**Stool lipids in Crohn's disease versus non-IBD controls (reversed-phase LC-MS, positive mode)**

Crohn's disease is a chronic inflammatory bowel disease in which the gut microbiota is markedly altered. Stool lipids from Crohn's disease patients and non-IBD control subjects in a US clinical cohort and a Dutch validation cohort were compared by untargeted LC-MS. Gut bacteria normally convert much cholesterol to coprostanol via cholestenone, so stool sterols partly report on microbial activity.

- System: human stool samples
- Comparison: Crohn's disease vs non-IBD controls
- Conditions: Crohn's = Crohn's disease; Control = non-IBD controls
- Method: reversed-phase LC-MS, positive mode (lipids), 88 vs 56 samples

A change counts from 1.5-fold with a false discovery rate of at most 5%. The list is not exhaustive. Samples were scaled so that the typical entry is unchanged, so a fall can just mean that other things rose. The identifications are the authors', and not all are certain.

Of 108 compounds tested, 6 were higher and 1 lower in “Crohn's” than in “Control”.

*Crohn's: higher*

| metabolite | fold change | same direction in |
| --- | --- | --- |
| CE 18:1 | 4.4x | 79/87 |
| Linoleoyl ethanolamide | 4.2x | 75/88 |
| N-Oleoylethanolamine | 4.1x | 73/88 |
| Cer 18:1;O2/16:0 | 3.3x | 78/88 |
| CE 18:2 | 2.9x | 78/88 |
| CE 20:4 | 2.6x | 67/88 |

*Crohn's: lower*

| metabolite | fold change | same direction in |
| --- | --- | --- |
| Cholestenone | 9.7x | 79/88 |

Cholestenone, an intermediate of bacterial cholesterol reduction, is strongly lower in Crohn's disease, which fits a loss of this microbial activity. Cholesteryl esters, a C16 ceramide and two N-acylethanolamines are higher, and these may partly come from host cells or blood reaching the inflamed gut. The changes vary a lot between patients.